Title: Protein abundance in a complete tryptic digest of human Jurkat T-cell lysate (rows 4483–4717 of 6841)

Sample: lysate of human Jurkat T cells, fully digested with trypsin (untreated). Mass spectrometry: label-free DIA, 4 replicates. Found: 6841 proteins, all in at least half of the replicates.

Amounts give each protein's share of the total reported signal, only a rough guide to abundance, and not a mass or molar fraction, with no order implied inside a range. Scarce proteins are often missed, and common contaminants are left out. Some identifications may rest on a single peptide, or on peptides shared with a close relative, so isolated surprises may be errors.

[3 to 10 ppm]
AATF Protein AATF
ADAT3 Probable inactive tRNA-specific adenosine deaminase-like protein 3
AFF4 AF4/FMR2 family member 4
AGFG2 Arf-GAP domain and FG repeat-containing protein 2
AKT1S1 Proline-rich AKT1 substrate 1
ALKBH3 Alpha-ketoglutarate-dependent dioxygenase alkB homolog 3
ANKZF1 tRNA endonuclease ANKZF1
AP4B1 AP-4 complex subunit beta-1
ARID3A AT-rich interactive domain-containing protein 3A
ARPIN Arpin
ASL Argininosuccinate lyase
ATAD2 ATPase family AAA domain-containing protein 2
ATAT1 Alpha-tubulin N-acetyltransferase 1
ATF2 Cyclic AMP-dependent transcription factor ATF-2
ATP1B1 Sodium/potassium-transporting ATPase subunit beta-1
ATP6V0A1 V-type proton ATPase 116 kDa subunit a 1
BAD Bcl2-associated agonist of cell death
BBS1 BBSome complex member BBS1
BCL9L B-cell CLL/lymphoma 9-like protein
BMP8B/BMP8A Bone morphogenetic protein 8B
BPNT2 Golgi-resident adenosine 3',5'-bisphosphate 3'-phosphatase
CALD1 Caldesmon
CAPN2 Calpain-2 catalytic subunit
CCDC86 Coiled-coil domain-containing protein 86
CCNY Cyclin-Y
CD55 Complement decay-accelerating factor
CENPU Centromere protein U
CENPX Centromere protein X
CHP1 Calcineurin B homologous protein 1
CLASRP CLK4-associating serine/arginine rich protein
CLK3 Dual specificity protein kinase CLK3
CMTR2 Cap-specific mRNA (nucleoside-2'-O-)-methyltransferase 2
COA7 Cytochrome c oxidase assembly factor 7
COX17 Cytochrome c oxidase copper chaperone
CRCP DNA-directed RNA polymerase III subunit RPC9
CTCF Transcriptional repressor CTCF
CUEDC2 CUE domain-containing protein 2
CYBRD1 Plasma membrane ascorbate-dependent reductase CYBRD1
DDX49 Probable ATP-dependent RNA helicase DDX49
DGLUCY D-glutamate cyclase, mitochondrial
DHX33 ATP-dependent RNA helicase DHX33
DNAJC10 DnaJ homolog subfamily C member 10
DNAJC21 DnaJ homolog subfamily C member 21
DOCK5 Dedicator of cytokinesis protein 5
DTX3L E3 ubiquitin-protein ligase DTX3L
DUS1L tRNA-dihydrouridine(16/17) synthase [NAD(P)(+)]-like
EAF1 ELL-associated factor 1
EMC1 ER membrane protein complex subunit 1
EMC2 ER membrane protein complex subunit 2
EMC3 ER membrane protein complex subunit 3
ENAH Protein enabled homolog
ERBIN Erbin
ERLIN1 Erlin-1
ETV6 Transcription factor ETV6
EXOC6 Exocyst complex component 6
F8A1 40-kDa huntingtin-associated protein
FADS2 Acyl-CoA 6-desaturase
FAM117A Protein FAM117A
FAM120C Constitutive coactivator of PPAR-gamma-like protein 2
FAM168B Myelin-associated neurite-outgrowth inhibitor
FAM76B Protein FAM76B
FASTKD2 FAST kinase domain-containing protein 2, mitochondrial
FBRSL1 Fibrosin-1-like protein
FBXO44 F-box only protein 44
FCSK L-fucose kinase
FIS1 Mitochondrial fission 1 protein
FLNC Filamin-C
FOXJ3 Forkhead box protein J3
FXN Frataxin, mitochondrial
GAB2 GRB2-associated-binding protein 2
GABARAP Gamma-aminobutyric acid receptor-associated protein
GATB Glutamyl-tRNA(Gln) amidotransferase subunit B, mitochondrial
GCAT 2-amino-3-ketobutyrate coenzyme A ligase, mitochondrial
GDAP2 Ganglioside-induced differentiation-associated protein 2
GFM2 Ribosome-releasing factor 2, mitochondrial
GNL3L Guanine nucleotide-binding protein-like 3-like protein
GOLGA7 Golgin subfamily A member 7
GOLGB1 Golgin subfamily B member 1
GPS2 G protein pathway suppressor 2
GSTM4 Glutathione S-transferase Mu 4
GTSE1 G2 and S phase-expressed protein 1
GXYLT1 Glucoside xylosyltransferase 1
HAUS2 HAUS augmin-like complex subunit 2
HPS3 BLOC-2 complex member HPS3
HPS5 BLOC-2 complex member HPS5
HSD17B7 3-keto-steroid reductase/17-beta-hydroxysteroid dehydrogenase 7
HSPBAP1 HSPB1-associated protein 1
IFT122 Intraflagellar transport protein 122 homolog
IL16 Pro-interleukin-16
ING1 Inhibitor of growth protein 1
ING5 Inhibitor of growth protein 5
INO80E INO80 complex subunit E
INTS12 Integrator complex subunit 12
JMJD7 Bifunctional peptidase and (3S)-lysyl hydroxylase JMJD7
KCTD1 BTB/POZ domain-containing protein KCTD1
KDM4A Lysine-specific demethylase 4A
KDM4B Lysine-specific demethylase 4B
KDSR 3-ketodihydrosphingosine reductase
KIF13A Kinesin-like protein KIF13A
KIF21B Kinesin-like protein KIF21B
KNL1 Outer kinetochore KNL1 complex subunit KNL1
KNSTRN Small kinetochore-associated protein
KXD1 KxDL motif-containing protein 1
LIMK2 LIM domain kinase 2
LIN9 Protein lin-9 homolog
LRPAP1 Alpha-2-macroglobulin receptor-associated protein
LTN1 E3 ubiquitin-protein ligase listerin
MAF1 Repressor of RNA polymerase III transcription MAF1 homolog
MAGEA9 Melanoma-associated antigen 9
MB21D2 Nucleotidyltransferase MB21D2
MICALL1 MICAL-like protein 1
MINPP1 Multiple inositol polyphosphate phosphatase 1
MPG DNA-3-methyladenine glycosylase
MRFAP1 MORF4 family-associated protein 1
MRPL13 Large ribosomal subunit protein uL13m
MRPL16 Large ribosomal subunit protein uL16m
MRPL18 Large ribosomal subunit protein uL18m
MRPL20 Large ribosomal subunit protein bL20m
MRPL21 Large ribosomal subunit protein bL21m
MRPL37 Large ribosomal subunit protein mL37
MRPL41 Large ribosomal subunit protein mL41
MRPL43 Large ribosomal subunit protein mL43
MRPL48 Large ribosomal subunit protein mL48
MRPL50 Large ribosomal subunit protein mL50
MRPS12 Small ribosomal subunit protein uS12m
MRRF Ribosome-recycling factor, mitochondrial
MTRR Methionine synthase reductase
MTSS2 Protein MTSS 2
MYO1D Unconventional myosin-Id
MYOF Myoferlin
NCK2 Cytoplasmic protein NCK2
NDC80 Kinetochore protein NDC80 homolog
NDUFA8 NADH dehydrogenase [ubiquinone] 1 alpha subcomplex subunit 8
NFIC Nuclear factor 1 C-type
NFX1 Transcriptional repressor NF-X1
NMNAT1 Nicotinamide/nicotinic acid mononucleotide adenylyltransferase 1
NOPCHAP1 NOP protein chaperone 1
NPC1 NPC intracellular cholesterol transporter 1
NT5C3A Cytosolic 5'-nucleotidase 3A
NUDT14 Uridine diphosphate glucose pyrophosphatase NUDT14
NUDT15 Nucleotide triphosphate diphosphatase NUDT15
OPA1 Dynamin-like GTPase OPA1, mitochondrial
ORAI1 Calcium release-activated calcium channel protein 1
OSBPL2 Oxysterol-binding protein-related protein 2
PABIR1 PPP2R1A-PPP2R2A-interacting phosphatase regulator 1
PCCA Propionyl-CoA carboxylase alpha chain, mitochondrial
PCGF6 Polycomb group RING finger protein 6
PCLAF PCNA-associated factor
PEX11B Peroxisomal membrane protein 11B
PEX26 Peroxisome assembly protein 26
PHF8 Histone lysine demethylase PHF8
PITPNC1 Cytoplasmic phosphatidylinositol transfer protein 1
PNPLA2 Patatin-like phospholipase domain-containing protein 2
POGK Pogo transposable element with KRAB domain
POLR1F DNA-directed RNA polymerase I subunit RPA43
POLR3E DNA-directed RNA polymerase III subunit RPC5
POLR3H DNA-directed RNA polymerase III subunit RPC8
PPAN Suppressor of SWI4 1 homolog
PPP1R9B Neurabin-2
PRXL2A Peroxiredoxin-like 2A
PTDSS1 Phosphatidylserine synthase 1
PTGR1 Prostaglandin reductase 1
PTGR3 Prostaglandin reductase 3
PTPRK Receptor-type tyrosine-protein phosphatase kappa
RAD17 Cell cycle checkpoint protein RAD17
RAD18 E3 ubiquitin-protein ligase RAD18
RB1CC1 RB1-inducible coiled-coil protein 1
RBMS1 RNA-binding motif, single-stranded-interacting protein 1
RCCD1 RCC1 domain-containing protein 1
RERE Arginine-glutamic acid dipeptide repeats protein
RHOT2 Mitochondrial Rho GTPase 2
RMI2 RecQ-mediated genome instability protein 2
RNF14 E3 ubiquitin-protein ligase RNF14
RNPC3 RNA-binding region-containing protein 3
RTN4IP1 NAD(P)H oxidoreductase RTN4IP1, mitochondrial
RYBP RING1 and YY1-binding protein
SEC62 Translocation protein SEC62
SEMA4B Semaphorin-4B
SEMA7A Semaphorin-7A
SERPINB2 Plasminogen activator inhibitor 2
SERPING1 Plasma protease C1 inhibitor
SETMAR Histone-lysine N-methyltransferase SETMAR
SLC16A3 Monocarboxylate transporter 4
SLC35B2 Adenosine 3'-phospho 5'-phosphosulfate transporter 1
SLC35F6 Solute carrier family 35 member F6
SLC7A6OS Probable RNA polymerase II nuclear localization protein SLC7A6OS
SNX18 Sorting nexin-18
SPDL1 Protein Spindly
SPIN1 Spindlin-1
SRFBP1 Serum response factor-binding protein 1
SRGAP3 SLIT-ROBO Rho GTPase-activating protein 3
STAM2 Signal transducing adapter molecule 2
STK17B Serine/threonine-protein kinase 17B
STX10 Syntaxin-10
SV2A Synaptic vesicle glycoprotein 2A
SYAP1 Synapse-associated protein 1
SYTL1 Synaptotagmin-like protein 1
TAF2 Transcription initiation factor TFIID subunit 2
TAF6L TAF6-like RNA polymerase II p300/CBP-associated factor-associated factor 65 kDa subunit 6L
TAP1 Antigen peptide transporter 1
TBC1D2 TBC1 domain family member 2A
TDRD3 Tudor domain-containing protein 3
TEX10 Testis-expressed protein 10
TFCP2 Alpha-globin transcription factor CP2
TGFB1 Transforming growth factor beta-1 proprotein
TIMM8A Mitochondrial import inner membrane translocase subunit Tim8 A
TIMM8B Mitochondrial import inner membrane translocase subunit Tim8 B
TMED2 Transmembrane emp24 domain-containing protein 2
TMED4 Transmembrane emp24 domain-containing protein 4
TMEM43 Transmembrane protein 43
TOP3A DNA topoisomerase 3-alpha
TOP3B DNA topoisomerase 3-beta-1
TRA2A Transformer-2 protein homolog alpha
TRAM1 Translocating chain-associated membrane protein 1
TRIB3 Tribbles homolog 3
TRIM4 E3 ubiquitin-protein ligase TRIM4
TRIM47 E3 ubiquitin-protein ligase TRIM47
TRIP4 Activating signal cointegrator 1
TSC1 Hamartin
TSC22D1 TSC22 domain family protein 1
TST Thiosulfate sulfurtransferase
TUT4 Terminal uridylyltransferase 4
UBXN4 UBX domain-containing protein 4
UCK1 Uridine-cytidine kinase 1
UHRF2 E3 ubiquitin-protein ligase UHRF2
UIMC1 BRCA1-A complex subunit RAP80
VPS41 Vacuolar protein sorting-associated protein 41 homolog
VRK3 Serine/threonine-protein kinase VRK3
VTI1B Vesicle transport through interaction with t-SNAREs homolog 1B
WDR6 tRNA (34-2'-O)-methyltransferase regulator WDR6
WDR62 WD repeat-containing protein 62
WEE1 Wee1-like protein kinase
XAF1 XIAP-associated factor 1
ZNF451 E3 SUMO-protein ligase ZNF451
ZNF574 Zinc finger protein 574